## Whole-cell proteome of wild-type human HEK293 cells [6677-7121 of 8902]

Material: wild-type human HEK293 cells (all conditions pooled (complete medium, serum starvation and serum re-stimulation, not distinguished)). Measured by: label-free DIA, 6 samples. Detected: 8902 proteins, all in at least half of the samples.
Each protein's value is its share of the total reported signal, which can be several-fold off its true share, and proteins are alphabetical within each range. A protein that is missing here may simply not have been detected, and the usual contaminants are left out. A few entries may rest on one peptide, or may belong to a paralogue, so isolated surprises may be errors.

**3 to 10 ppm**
ACAP1 [Q15027]; ACD [Q96AP0]; ACOX3 [O15254]; ACSS1 [Q9NUB1]; ACVR2B [Q13705]; ADAM22 [Q9P0K1]; ADCY3 [O60266]; ADGRG6 [Q86SQ4]; AFF1 [P51825]; AFG1L [Q8WV93]; AFTPH [Q6ULP2]; AGA [P20933]; AGAP1 [Q9UPQ3]; ALAS1 [P13196]; ALG6 [Q9Y672]; AMACR [Q9UHK6]; AMBRA1 [Q9C0C7]; AMDHD2 [Q9Y303]; AMZ2 [Q86W34]; ANGEL1 [Q9UNK9]; ANKRD13A [Q8IZ07]; ANKRD27 [Q96NW4]; ANKRD40 [Q6AI12]; ANKRD54 [Q6NXT1]; ANO6 [Q4KMQ2].
AP4B1 [Q9Y6B7]; AP5M1 [Q9H0R1]; AP5Z1 [O43299]; APBB2 [Q92870]; ARHGEF11 [O15085]; ARHGEF40 [Q8TER5]; ARMC5 [Q96C12]; ATF1 [P18846]; ATXN3 [P54252]; ATXN7 [O15265]; B4GALT7 [Q9UBV7]; BAD [Q92934]; BAMBI [Q13145]; BBC3 [Q9BXH1]; BBS2 [Q9BXC9]; BCL2L11 [O43521]; BET1 [O15155]; BTBD1 [Q9H0C5]; BTBD2 [Q9BX70]; BTRC [Q9Y297]; C1QA [P02745]; C2CD2 [Q9Y426]; C2orf69 [Q8N8R5]; C3orf38 [Q5JPI3]; C5orf24 [Q7Z6I8].
C7orf25 [Q9BPX7]; CA12 [O43570]; CACNB2 [Q08289]; CARNMT1 [Q8N4J0]; CASKIN2 [Q8WXE0]; CASP9 [P55211]; CAV1 [Q03135]; CCDC186 [Q7Z3E2]; CCDC28A [Q8IWP9]; CDC26 [Q8NHZ8]; CDC42EP2 [O14613]; CDH4 [P55283]; CDK10 [Q15131]; CDK17 [Q00537]; CDT1 [Q9H211]; CENPK [Q9BS16]; CEP72 [Q9P209]; CEP76 [Q8TAP6]; CHD6 [Q8TD26]; CHN1 [P15882]; CHST11 [Q9NPF2]; CIAO3 [Q9H6Q4]; CINP [Q9BW66]; CKAP2L [Q8IYA6]; CLIC5 [Q9NZA1].
COA1 [Q9GZY4]; COL1A1 [P02452]; COL4A2 [P08572]; COL4A6 [Q14031]; COP1 [Q8NHY2]; COQ9 [O75208]; COX18 [Q8N8Q8]; CPM [P14384]; CPN1 [P15169]; CPQ [Q9Y646]; CPTP [Q5TA50]; CRADD [P78560]; CRAMP1 [Q96RY5]; CREB5 [Q02930]; CREM [Q03060]; CSGALNACT2 [Q8N6G5]; CSNK1G1 [Q9HCP0]; CSNK1G2 [P78368]; CSRP1 [P21291]; CTDSP1 [Q9GZU7]; CTDSPL [O15194]; CTSH [P09668]; CUEDC1 [Q9NWM3]; D2HGDH [Q8N465]; DBNDD1 [Q9H9R9].
DCAF15 [Q66K64]; DCAF6 [Q58WW2]; DDX59 [Q5T1V6]; DENND2B [P78524]; DGKH [Q86XP1]; DGLUCY [Q7Z3D6]; DIP2A [Q14689]; DNAJC1 [Q96KC8]; DNAJC30 [Q96LL9]; DOLPP1 [Q86YN1]; EDRF1 [Q3B7T1]; EFNA5 [P52803]; ELOVL1 [Q9BW60]; EMB [Q6PCB8]; ESRP2 [Q9H6T0]; ESRRG [P62508]; EXO1 [Q9UQ84]; EXOG [Q9Y2C4]; EXT1 [Q16394]; EXTL3 [O43909]; EYA3 [Q99504]; F8A1 [P23610]; FADD [Q13158]; FAM117B [Q6P1L5]; FAM210A [Q96ND0].
FAM221A [A4D161]; FAM3A [P98173]; FBXO17 [Q96EF6]; FBXO45 [P0C2W1]; FBXO46 [Q6PJ61]; FEM1B [Q9UK73]; FLYWCH2 [Q96CP2]; FNBP1L [Q5T0N5]; FOSB [P53539]; FOXJ3 [Q9UPW0]; FOXO3 [O43524]; FPGT [O14772]; FRMD8 [Q9BZ67]; FUT8 [Q9BYC5]; GALC [P54803]; GALK2 [Q01415]; GALNS [P34059]; GALNT3 [Q14435]; GBA2 [Q9HCG7]; GCC1 [Q96CN9]; GID4 [Q8IVV7]; GK5 [Q6ZS86]; GMCL1 [Q96IK5]; GPCPD1 [Q9NPB8]; GPN2 [Q9H9Y4].
GPRC5B [Q9NZH0]; GSDME [O60443]; GSE1 [Q14687]; GSTZ1 [O43708]; GTF2IRD2B/GTF2IRD2 [Q6EKJ0]; GTF3C6 [Q969F1]; HACE1 [Q8IYU2]; HAPLN3 [Q96S86]; HEMK2 [Q9Y5N5]; HGSNAT [Q68CP4]; HJURP [Q8NCD3]; HLA-DQB1 [P01920]; HLA-E [P13747]; HMBOX1 [Q6NT76]; HMGA2 [P52926]; HOMEZ [Q8IX15]; HOXB9 [P17482]; HOXD8 [P13378]; HYCC2 [Q8IXS8]; IFNGR2 [P38484]; IFRD1 [O00458]; IGF2 [P01344]; IGSF1 [Q8N6C5]; IL27RA [Q6UWB1]; IMPACT [Q9P2X3].
INPP1 [P49441]; IQSEC1 [Q6DN90]; ISL1 [P61371]; JCAD [Q9P266]; JRK [O75564]; KANK2 [Q63ZY3]; KBTBD11 [O94819]; KCTD2 [Q14681]; KIAA0930 [Q6ICG6]; KIF5C [O60282]; KLHL14 [Q9P2G3]; KLHL26 [Q53HC5]; KLHL5 [Q96PQ7]; KLRG2 [A4D1S0]; KRTCAP2 [Q8N6L1]; LAGE3 [Q14657]; LAMP3 [Q9UQV4]; LCMT2 [O60294]; LCOR [Q96JN0]; LDAF1 [Q96B96]; LDB1 [Q86U70]; LDLRAP1 [Q5SW96]; LPP [Q93052]; LRP4 [O75096]; LXN [Q9BS40].
LZTS2 [Q9BRK4]; MANEAL [Q5VSG8]; MAP3K4 [Q9Y6R4]; MAPK7 [Q13164]; MAPKAPK2 [P49137]; MARF1 [Q9Y4F3]; MBD6 [Q96DN6]; MBTD1 [Q05BQ5]; MBTPS1 [Q14703]; MCEE [Q96PE7]; MCM10 [Q7L590]; MECP2 [P51608]; MEF2A [Q02078]; METTL17 [Q9H7H0]; METTL2B [Q6P1Q9]; MGAT5 [Q09328]; MICA [Q29983]; MKRN1 [Q9UHC7]; MNX1 [P50219]; MOB3A [Q96BX8]; MON1B [Q7L1V2]; MPZL2 [O60487]; MRC2 [Q9UBG0]; MRPL42 [Q9Y6G3]; MRPL51 [Q4U2R6].
MSANTD2 [Q6P1R3]; MT2A [P02795]; MTCL2 [O94964]; MTERF2 [Q49AM1]; MTFP1 [Q9UDX5]; MTFR2 [Q6P444]; MTHFSD [Q2M296]; MTIF3 [Q9H2K0]; MYBL2 [P10244]; MYC [P01106]; NCALD [P61601]; NDST1 [P52848]; NECTIN1 [Q15223]; NEFH [P12036]; NEK1 [Q96PY6]; NEU3 [Q9UQ49]; NHSL1 [Q5SYE7]; NIBAN1 [Q9BZQ8]; NKIRAS1 [Q9NYS0]; NME7 [Q9Y5B8]; NPAT [Q14207]; NPDC1 [Q9NQX5]; NQO2 [P16083]; NRGN [Q92686]; NRSN2 [Q9GZP1].
NUDT11 [Q96G61]; OCIAD2 [Q56VL3]; ODF2 [Q5BJF6]; OGFOD3 [Q6PK18]; OGN [P20774]; OSGEPL1 [Q9H4B0]; OXCT1 [P55809]; P4HTM [Q9NXG6]; PANK2 [Q9BZ23]; PARP14 [Q460N5]; PARP9 [Q8IXQ6]; PAX1/PAX9 [P15863]; PAX6 [P26367]; PAXX [Q9BUH6]; PBX1 [P40424]; PCDH10 [Q9P2E7]; PCDH18 [Q9HCL0]; PCSK1N [Q9UHG2]; PDE5A [O76074]; PDZRN4 [Q6ZMN7]; PET117 [Q6UWS5]; PHLPP1 [O60346]; PIGX [Q8TBF5]; PKNOX1 [P55347]; PLCD3 [Q8N3E9].
PLEKHA3 [Q9HB20]; PLEKHM2 [Q8IWE5]; PMS1 [P54277]; POLK [Q9UBT6]; PPM1H [Q9ULR3]; PPP1R11 [O60927]; PPP1R12C [Q9BZL4]; PPP1R18 [Q6NYC8]; PPP2R2D [Q66LE6]; PPP3CC [P48454]; PRDM2 [Q13029]; PRMT6 [Q96LA8]; PROSER2 [Q86WR7]; PSRC1 [Q6PGN9]; PTRH1 [Q86Y79]; PTS [Q03393]; PUS3 [Q9BZE2]; PXMP2 [Q9NR77]; R3HDM4 [Q96D70]; RAB11FIP2 [Q7L804]; RAB27B [O00194]; RAB28 [P51157]; RAD51C [O43502]; RAD54B [Q9Y620]; RAD54L [Q92698].
RAD9A [Q99638]; RASSF7 [Q02833]; RAVER2 [Q9HCJ3]; RB1 [P06400]; RBFA [Q8N0V3]; RBM41 [Q96IZ5]; RBPMS2 [Q6ZRY4]; RFK [Q969G6]; RGS10 [O43665]; RGS19 [P49795]; RIOK2 [Q9BVS4]; RLIM [Q9NVW2]; RNF11 [Q9Y3C5]; RNF122 [Q9H9V4]; RNF141 [Q8WVD5]; RNF7 [Q9UBF6]; ROGDI [Q9GZN7]; RPP21 [Q9H633]; RSAD1 [Q9HA92]; RSRP1 [Q9BUV0]; RYK [P34925]; SAP30L [Q9HAJ7]; SCD5 [Q86SK9]; SCLY [Q96I15]; SDC4 [P31431].
SECISBP2L [Q93073]; SEL1L [Q9UBV2]; SELENOH [Q8IZQ5]; SERPINA10 [Q9UK55]; SESN2 [P58004]; SFT2D2 [O95562]; SGO1 [Q5FBB7]; SGSH [P51688]; SH3PXD2A [Q5TCZ1]; SH3RF1 [Q7Z6J0]; SHBG [P04278]; SIDT2 [Q8NBJ9]; SIGMAR1 [Q99720]; SIRT5 [Q9NXA8]; SKA1 [Q96BD8]; SKI [P12755]; SKIL [P12757]; SLC20A2 [Q08357]; SLC25A36 [Q96CQ1]; SLC25A44 [Q96H78]; SLC27A3 [Q5K4L6]; SLC30A10 [Q6XR72]; SLC30A5 [Q8TAD4]; SLC30A6 [Q6NXT4]; SLC35A5 [Q9BS91].
SLC39A11 [Q8N1S5]; SLC43A1 [O75387]; SLC46A3 [Q7Z3Q1]; SLC6A9 [P48067]; SLC7A6OS [Q96CW6]; SLC9A7 [Q96T83]; SMAD7 [O15105]; SMARCAL1 [Q9NZC9]; SMDT1 [Q9H4I9]; SMIM26 [A0A096LP01]; SNAPC4 [Q5SXM2]; SOS1 [Q07889]; SOS2 [Q07890]; SOX2 [P48431]; SP4 [Q02446]; SREBF2 [Q12772]; SS18L2 [Q9UHA2]; ST6GAL1 [P15907]; STAMBPL1 [Q96FJ0]; STK35 [Q8TDR2]; STRIP2 [Q9ULQ0]; SULT2A1 [Q06520]; SUSD6 [Q92537]; SYNE1 [Q8NF91]; TADA2A [O75478].
TAF1D [Q9H5J8]; TAMM41 [Q96BW9]; TBC1D2B [Q9UPU7]; TBL1Y [Q9BQ87]; TDG [Q13569]; TDRD3 [Q9H7E2]; TEX30 [Q5JUR7]; TGDS [O95455]; TGOLN2 [O43493]; TINF2 [Q9BSI4]; TIPIN [Q9BVW5]; TJP3 [O95049]; TLE4 [Q04727]; TM7SF2 [O76062]; TMEM102 [Q8N9M5]; TMEM259 [Q4ZIN3]; TMEM41B [Q5BJD5]; TMLHE [Q9NVH6]; TNKS2 [Q9H2K2]; TNRC6B [Q9UPQ9]; TPST2 [O60704]; TRAPPC10 [P48553]; TRAPPC13 [A5PLN9]; TRAPPC2/TRAPPC2B [P0DI81]; TRIM14 [Q14142].
TRIM2 [Q9C040]; TRIM71 [Q2Q1W2]; TROAP [Q12815]; TRPM4 [Q8TD43]; TRPT1 [Q86TN4]; TSPAN14 [Q8NG11]; TTPAL [Q9BTX7]; TUSC3 [Q13454]; TUT7 [Q5VYS8]; TWNK [Q96RR1]; TYRO3 [Q06418]; UBALD1 [Q8TB05]; UBL7 [Q96S82]; UNC50 [Q53HI1]; UPRT [Q96BW1]; URGCP [Q8TCY9]; USP54 [Q70EL1]; UST [Q9Y2C2]; UVRAG [Q9P2Y5]; VLDLR [P98155]; VPS37A [Q8NEZ2]; VPS50 [Q96JG6]; WDR25 [Q64LD2]; WDR62 [O43379]; WIPF1 [O43516].
WIPF3 [A6NGB9]; YAF2 [Q8IY57]; YIF1B [Q5BJH7]; YIPF1 [Q9Y548]; YIPF5 [Q969M3]; YJU2B [P13994]; ZBTB21 [Q9ULJ3]; ZC3H10 [Q96K80]; ZCCHC7 [Q8N3Z6]; ZDHHC17 [Q8IUH5]; ZDHHC18 [Q9NUE0]; ZDHHC9 [Q9Y397]; ZFAND3 [Q9H8U3]; ZFYVE21 [Q9BQ24]; ZFYVE9 [O95405]; ZHX3 [Q9H4I2]; ZNF217 [O75362]; ZNF532 [Q9HCE3]; ZNF639 [Q9UID6]; ZNF746 [Q6NUN9].